Title: ubiquitinyl hydrolase 1 (I79_024061), Cricetulus griseus

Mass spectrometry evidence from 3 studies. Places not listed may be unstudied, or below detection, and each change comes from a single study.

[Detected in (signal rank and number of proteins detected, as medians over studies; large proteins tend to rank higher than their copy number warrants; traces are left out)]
  CHO-K1 cells: rank 2000 of 4200 (2 studies, 1700 to 2400)
  CHO-K1GS cells: rank 2600 of 4700 (1 study)

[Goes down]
  stationary phase (168 h) vs exponential growth phase (96 h) — non-antibody-producing CHO-K1GS cells grown in shake-flask culture — quantified only in Exponential (n=4)